**C4B63_37g368 (Proline dehydrogenase), Trypanosoma cruzi [A0A2V2V8B0]**

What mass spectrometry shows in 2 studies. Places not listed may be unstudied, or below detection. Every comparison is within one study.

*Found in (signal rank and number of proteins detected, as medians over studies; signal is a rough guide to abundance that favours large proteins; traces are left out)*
- cultured cells; #490 of 3200 (1 study)
- cultured cells (Trypanosoma cruzi with Rattus norvegicus); #930 of 3100 (1 study)
- trypomastigotes; #1500 of 2300 (1 study)

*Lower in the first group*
- Trypanosoma cruzi Sylvio X10 amastigotes purified from infected H9-C2 cardiomyocyte cultures vs Trypanosoma cruzi Sylvio X10 epimastigotes from axenic culture | amastigotes vs epimastigotes | 1.8-fold (n=4)
- Trypanosoma cruzi Sylvio X10 cell culture-derived trypomastigotes from infected H9-C2 cardiomyocyte cultures vs Trypanosoma cruzi Sylvio X10 epimastigotes from axenic culture | cell-derived trypomastigotes vs epimastigotes | 2.3-fold (n=4)